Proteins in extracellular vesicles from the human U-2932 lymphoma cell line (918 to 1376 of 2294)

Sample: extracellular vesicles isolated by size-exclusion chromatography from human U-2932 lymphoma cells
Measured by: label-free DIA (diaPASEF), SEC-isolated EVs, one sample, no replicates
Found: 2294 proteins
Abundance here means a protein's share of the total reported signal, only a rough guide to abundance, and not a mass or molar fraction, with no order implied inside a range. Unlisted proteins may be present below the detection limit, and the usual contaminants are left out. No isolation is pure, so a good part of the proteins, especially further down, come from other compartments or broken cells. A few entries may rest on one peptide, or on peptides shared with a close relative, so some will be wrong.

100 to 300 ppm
Gene	Usual location
ABCE1	cytoplasm and mitochondrion
ACO1	cytoplasm and cytosol
ACP3	secreted and cell membrane
ACYP2	
ADA	cell membrane and cell junction
AGL	cytoplasm
ANGPTL6	secreted
ANKS1A	cytoplasm and cell projection
ANO6	cell membrane
APEH	cytoplasm
APP	cell membrane and membrane
ARHGAP24	cytoplasm and cytoskeleton
ARHGAP9	
ARL6IP5	endoplasmic reticulum and cell membrane
ATG4B	cytoplasm and cytosol
ATP2A2	endoplasmic reticulum and sarcoplasmic reticulum membrane
ATP2B4	cell membrane and cell projection
ATP5F1A	mitochondrion and cell membrane
ATP6V1B2	apical cell membrane and melanosome
ATP6V1G1	apical cell membrane
ATRN	cell membrane and secreted
AZGP1	secreted
BAZ1B	nucleus
BCAT1	cytoplasm
BGN	secreted and extracellular space
BRIX1	nucleus and nucleolus
BROX	nucleus
CAPN5	
CAPNS1	cytoplasm and cell membrane
CARM1	nucleus and cytoplasm
CBL	cytoplasm and cell membrane
CD22	cell membrane
CD44	cell membrane and cell projection
CDH2	cell membrane and sarcolemma
CDK4	cytoplasm and nucleus
CDV3	cytoplasm
CERT1	cytoplasm and Golgi
CIAO2A	cytoplasm
CKAP5	cytoplasm and cytoskeleton
CNNM3	cell membrane
CNOT10	cytoplasm and nucleus
COPB2	cytoplasm and cytosol
COPG1	cytoplasm and Golgi
COPS3	cytoplasm and nucleus
CPA4	secreted
CSNK2A2	nucleus and cytoplasm
CTRC	
DCK	nucleus
DCUN1D1	nucleus and cytoplasm
DDB1	cytoplasm and nucleus
DDX6	cytoplasm and p-body
DHX15	nucleus and nucleolus
DLAT	mitochondrion
DLG1	cell membrane and basolateral cell membrane
DOCK2	endomembrane system and cytoplasm
DYNLRB2/DYNLRB1	cytoplasm and cytoskeleton
EFR3A	cell membrane and cytoplasm
EFTUD2	nucleus
EIF2B1	cytoplasm and cytosol
EIF4A2	
EIF4G1	cytoplasm and nucleus
ELP3	cytoplasm and nucleus
EPPK1	cytoplasm and cytoskeleton
EVL	cytoplasm and cytoskeleton
FAM177A1	
FLOT2	cell membrane and membrane
FNTA	
FTO	nucleus and cytoplasm
GCSAM	cytoplasm and cell membrane
GGCT	
GGH	secreted and extracellular space
GLA	lysosome
GNA11	cell membrane and cytoplasm
GNAI1	nucleus and cytoplasm
GSK3A	
HADHB	mitochondrion and endoplasmic reticulum
HMCN1	secreted and extracellular space
HNRNPU	nucleus and chromosome
HUWE1	cytoplasm and nucleus
IL21R	membrane
IPO9	cytoplasm and nucleus
IRAG2	cytoplasm and endoplasmic reticulum
ISOC1	
ITGA4	membrane
JOSD1	cell membrane and cytoplasm
KARS1	cytoplasm and cytosol
KCNAB2/KCNAB1	cytoplasm and membrane
KPNA1	cytoplasm and nucleus
LMNB1	nucleus
LPL	cell membrane and secreted
LRRC32	cell membrane and cell surface
LSG1	cytoplasm and endoplasmic reticulum
LSM5	nucleus
LTA4H	cytoplasm
LTBP4	secreted and extracellular space
MCM5	nucleus and chromosome
ME1	cytoplasm
MPP7	membrane and lateral cell membrane
MTAP	cytoplasm and nucleus
MTMR6	cytoplasm and endoplasmic reticulum
MTREX	nucleus and nucleoplasm
MYG1	nucleus and nucleoplasm
MYL12B/MYL12A	
MZB1	endoplasmic reticulum and secreted
NAA25	cytoplasm
NCKAP1L	cell membrane and cytoplasm
NEDD8	nucleus
NEU3	cell membrane and membrane
NIBAN1	cytoplasm and membrane
NID1	secreted and extracellular space
NIT1	mitochondrion and cytoplasm
NMT1	cytoplasm and cytosol
NOL6	nucleus and nucleolus
NOL9	nucleus and nucleolus
NUDCD1	cytoplasm and nucleus
NUDT5	nucleus
NUP93	nucleus and nuclear pore complex
OSMR	membrane
OTUB1	cytoplasm
PACS1	Golgi
PAFAH1B3	cytoplasm
PAG1	cell membrane
PANK4	cytoplasm
PCBP2	nucleus and cytoplasm
PCNA	nucleus
PCYOX1L	secreted
PFKL	cytoplasm
PIGR	cell membrane and secreted
PIP4K2A	cell membrane and nucleus
PKP4	cell junction and desmosome
PLBD1	lysosome
PLCG1	cell projection and lamellipodium
PLCL2	cytoplasm
PLEKHA2	cytoplasm and cell membrane
PLXNA1	cell membrane
PLXNB2	cell membrane
PPP1R7	nucleus
PRCP	lysosome
PRKD1/PRKD2	cytoplasm and cell membrane
PSMB4	cytoplasm and nucleus
PSMB8	cytoplasm and nucleus
PSMC4	cytoplasm and nucleus
PSMC5	cytoplasm and nucleus
PSMD11	nucleus and cytoplasm
PSMD7	
PSME2	
PSMG4	
PTPN2	endoplasmic reticulum and nucleus
RAB23	cell membrane and cytoplasm
RAB5A	cell membrane and early endosome membrane
RAB5C	cell membrane and early endosome membrane
RAB8A	cell membrane and Golgi
RAB8B	cell membrane and cytoplasmic vesicle
RACGAP1	nucleus and cytoplasm
RAPGEF6	cytoplasm and cell membrane
RASA3	cell membrane
RBM39	nucleus
RCC1	nucleus and chromosome
RCC2	nucleus and nucleolus
REXO2	mitochondrion and cytoplasm
RPA1	nucleus and pml body
RPL14	cytoplasm
RPL18	cytoplasm and cytosol
RPL30	cytoplasm
RPL8	cytoplasm
RPS12	cytoplasm and nucleus
RPS15	cytoplasm
RPS28	cytoplasm and cytosol
RSPRY1	secreted
SHCBP1	midbody and cytoplasm
SLC43A1	cell membrane and apical cell membrane
SLC44A1	cell membrane and mitochondrion
SLC44A2	cell membrane and mitochondrion
SLC9A1	cell membrane and basolateral cell membrane
SNTB2	membrane and cytoplasmic vesicle
SNX5	endosome and early endosome
SPAG9	cytoplasm and perinuclear region
SPARC	secreted and extracellular space
SRP14	cytoplasm
SRPRA	endoplasmic reticulum
ST13	cytoplasm
ST8SIA4	Golgi and secreted
STK10	cell membrane
STK24	cytoplasm and nucleus
STRAP	cytoplasm and nucleus
STX12	endosome membrane and Golgi
SUMF2	endoplasmic reticulum
SUPT16H	nucleus and chromosome
TBC1D22A/TBC1D22B	
TBL1XR1	nucleus
TESC	nucleus and cytoplasm
TEX10	nucleus and nucleoplasm
THRAP3	nucleus and nucleoplasm
THYN1	nucleus
TIPRL	cytoplasm
TMEM102	cell membrane
TMOD3	cytoplasm and cytoskeleton
TNFRSF10A	cell membrane and membrane raft
TOM1	cytoplasm and endosome membrane
TPM3	cytoplasm and cytoskeleton
TRIM21	cytoplasm and cytoplasmic vesicle
UBA2	cytoplasm and nucleus
UBE2L3	nucleus and cytoplasm
UGDH	
UMPS	
UNC119B	cell projection and cilium
USP17L7	nucleus and endoplasmic reticulum
UTP18	nucleus and nucleolus
VBP1	cytoplasm and nucleus
VCL	cell membrane and cell junction
VPS11	endosome and late endosome membrane
VPS28	cell membrane and late endosome membrane
VPS45	Golgi and endosome membrane
WDR77	nucleus and cytoplasm
YARS1	cytoplasm and nucleus
YWHAG	cytoplasm and cytosol
ZG16B	secreted and cytoplasm

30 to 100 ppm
Gene	Usual location
ABCA7	cell membrane and Golgi
ABI3	cytoplasm
ACBD7	
ACTR1A	cytoplasm and cytoskeleton
ACVR2A	cell membrane
ADCY7	membrane
ADI1	cytoplasm and nucleus
ADK	nucleus and cytoplasm
AMDHD2	
ANAPC7	cytoplasm and cytoskeleton
AP1S1	Golgi and cytoplasmic vesicle membrane
AP3S1	Golgi and cytoplasmic vesicle membrane
APEX1	nucleus and nucleolus
APLP2	cell membrane and nucleus
APPL1	early endosome membrane and nucleus
ARFIP1	Golgi
ARL1	Golgi and membrane
ARL3	Golgi and cytoplasm
ATP6V0D1	membrane and lysosome
ATXN2L	membrane and cytoplasm
BAG5	
BCL2	mitochondrion and nucleus
BPNT1	
BZW2	cytoplasm
CACYBP	nucleus and cytoplasm
CAPRIN1	cytoplasm and cytoplasmic ribonucleoprotein granule
CAPZA1	cytoplasm and cytoskeleton
CARD11	cytoplasm and membrane raft
CARS1	cytoplasm
CCDC88C	cytoplasm and cell junction
CCM2	cytoplasm
CFH	secreted
CLASP1	cytoplasm and cytoskeleton
CLSTN1	postsynaptic cell membrane and endoplasmic reticulum
CMPK1	nucleus and cytoplasm
COG2	Golgi
COL6A2	secreted and extracellular space
CORO1C	cell membrane and cell projection
CRNKL1	nucleus
CSNK1G3	cytoplasm
CSTF3	nucleus
CTDSP1	nucleus
CUL2	nucleus
CYBB	cell membrane
DCTD	
DCTN1	cytoplasm and cytoskeleton
DCTN2	cytoplasm and cytoskeleton
DCUN1D5	nucleus and cytoplasm
DDX5	nucleus and nucleolus
DERA	cytoplasm and cytoplasmic granule
DHX57	
DIAPH1	cell membrane and cell projection
DNAJB6	cytoplasm and perinuclear region
DNAJC13	early endosome and early endosome membrane
DNMBP	cytoplasm and Golgi
DNPH1	cytoplasm and nucleus
DSTN	
EEPD1	
EFL1	
EIF2B2	cytoplasm and cytosol
EIF2B4	cytoplasm and cytosol
EIF3G	cytoplasm and nucleus
EIF3L	cytoplasm
EIF3M	cytoplasm
ELMO1	cytoplasm and cell membrane
ELOC	nucleus
EPB41L4B	cytoplasm and cell junction
EXOC7	cytoplasm and cytosol
FAH	
FAM120A	cytoplasm and cell membrane
FAM91A1	Golgi and cytoplasmic vesicle
FAT1	cell membrane and nucleus
FCGR2B/FCGR2C	cell membrane
FKBP1A	cytoplasm and cytosol
GFPT1	
GLG1	Golgi and cytoplasm
GLUD1/GLUD2	mitochondrion and endoplasmic reticulum
GMPPB	cytoplasm
GSTM1	cytoplasm
HBS1L	cytoplasm
HDAC3	nucleus and chromosome
HK1	mitochondrion and cytoplasm
HNRNPK	cytoplasm and nucleus
HP1BP3	nucleus and chromosome
HVCN1	cell membrane and apical cell membrane
IL16	secreted and cytoplasm
ILDR2	endoplasmic reticulum and cell junction
INPP1	
IPO7	cytoplasm and nucleus
ISG20	nucleus and nucleolus
ITGA2	membrane
KIAA1217	cytoplasm and cytoskeleton
KIDINS220	membrane and late endosome
KPNA2	cytoplasm and nucleus
KRIT1	cytoplasm and cytoskeleton
KTN1	endoplasmic reticulum
LSM1	cytoplasm and p-body
LSR	cell membrane and cell junction
LYZ	secreted
M6PR	lysosome
MAN2B1	lysosome
MAP1S	nucleus and cytoplasm
MCAM	membrane
MCCC2	mitochondrion
MCM2	nucleus and chromosome
MCM7	nucleus and chromosome
MCTS1	cytoplasm
MEAK7	membrane and cytoplasm
MEMO1	
MPZL2	membrane
MRTO4	nucleus and nucleolus
MSMO1	endoplasmic reticulum
MTMR1	cell membrane and cytoplasm
MYL6B	
MYO9B	cytoplasm and cell cortex
NAA50	cytoplasm and nucleus
NANS	
NAPRT	cytoplasm and cytosol
NCAPG	nucleus and cytoplasm
NCCRP1	cytoplasm
NCDN	cytoplasm and cytosol
NCF1	cytoplasm and cytosol
NCOA4	cytoplasmic vesicle and autophagosome
NDRG3	
NME1	cytoplasm and nucleus
NOP56	nucleus and nucleolus
NPEPPS	cytoplasm and cytosol
NQO2	cytoplasm
NSF	cytoplasm
NUDC	cytoplasm and cytoskeleton
NUDT16	nucleus and nucleoplasm
OGA	nucleus and cytoplasm
PABPC1	cytoplasm and stress granule
PACSIN1	cytoplasm and cell projection
PARK7	cell membrane and cytoplasm
PDXP	cytoplasm and cytosol
PEA15	cytoplasm
PHACTR4	cytoplasm and cell projection
PIH1D1	nucleus
PIK3R4	late endosome and cytoplasmic vesicle
PIN1	nucleus and cytoplasm
PKN2	cytoplasm and nucleus
PKP1	cell junction and desmosome
PLEKHO2	
PLOD1	rough endoplasmic reticulum membrane
POF1B	cell junction and tight junction
POLD1	nucleus
POLR1C	nucleus and nucleolus
PPID	cytoplasm and nucleus
PPP1R14B	cytoplasm
PREP	cytoplasm
PRMT5	cytoplasm and nucleus
PRPF38A	nucleus
PSAPL1	secreted
PSMA5	cytoplasm and nucleus
PSMA8	nucleus
PSMC6	cytoplasm and nucleus
PTPN9	cytoplasm
PTPRA	cell membrane and cell junction
PWP1	nucleus and nucleolus
PYGB	
PYGM	
RAB4B	cell membrane and early endosome membrane
RAB6B	Golgi and endoplasmic reticulum
RAP2C	cytoplasm and recycling endosome membrane
RASA2	cytoplasm and perinuclear region
RFC1	nucleus
RGS13	
RHBDF2	endoplasmic reticulum and cell membrane
RHOF	cell membrane and cytoplasm
RMND5A	nucleus and nucleoplasm
RNH1	cytoplasm and nucleus
RO60	cytoplasm
ROCK2	cytoplasm and cell membrane
RPA2	nucleus and pml body
RPF2	nucleus and nucleolus
RPIA	
RPL11	nucleus and nucleolus
RPL31	cytoplasm
RPL35A	cytoplasm
RPS6	cytoplasm and nucleus
RPS6KA3	nucleus and cytoplasm
RRBP1	endoplasmic reticulum
SCRIB	cell membrane and cell junction
SCRN3	
SCYL2	cytoplasmic vesicle and clathrin-coated vesicle
SEC24D	cytoplasmic vesicle and copii-coated vesicle membrane
SEC61A1	endoplasmic reticulum
SEPTIN1	cytoplasm and cytoskeleton
SEPTIN6	cytoplasm and cytoskeleton
SERPINB13	cytoplasm
SERPINB7	cytoplasm
SETD3	cytoplasm and nucleus
SH3BP1	cell projection and cell junction
SH3GL1	cytoplasm and early endosome membrane
SHKBP1	lysosome
SHMT1	cytoplasm
SIT1	cell membrane
SKIC8	nucleus and cytoplasm
SLC12A2	basolateral cell membrane
SLC29A1	basolateral cell membrane and apical cell membrane
SLC7A6	cell membrane
SLCO4A1	cell membrane
SNRPD2	cytoplasm and cytosol
SNTB1	cell membrane and sarcolemma
SNX2	early endosome membrane and cell projection
SORD	mitochondrion and cell projection
SQSTM1	cytoplasmic vesicle and autophagosome
SRPK1	cytoplasm and nucleus
SSC5D	secreted and cytoplasm
SSRP1	nucleus and nucleolus
STAT5A/STAT5B	cytoplasm and nucleus
STAT6	cytoplasm and nucleus
STX7	early endosome membrane
STXBP1	cytoplasm and cytosol
STXBP3	cytoplasm and cytosol
SUPT5H	nucleus
TBCB	cytoplasm and cytoskeleton
THEM6	secreted
THOC6	nucleus
TM9SF3	membrane
TMED9	endoplasmic reticulum and Golgi
TNFRSF10B	membrane
TNFSF9	membrane
TOLLIP	cytoplasm and endosome
TSN	cytoplasm and nucleus
TSTD1	cytoplasm and perinuclear region
UBE2S	
UBE2Z	cytoplasm and nucleus
UBXN6	cytoplasm and cytosol
UBXN7	nucleus
UGP2	cytoplasm
USP9X	cytoplasm and cytosol
UTP4	nucleus and nucleolus
VAMP7	cytoplasmic vesicle and secretory vesicle membrane
VASP	cytoplasm and cytoskeleton
VAT1	cytoplasm and mitochondrion
VPS25	cytoplasm and endosome membrane
VRK3	nucleus and cytoplasm
WASHC5	cytoplasm and cytosol
WDR5	nucleus
XPOT	nucleus and cytoplasm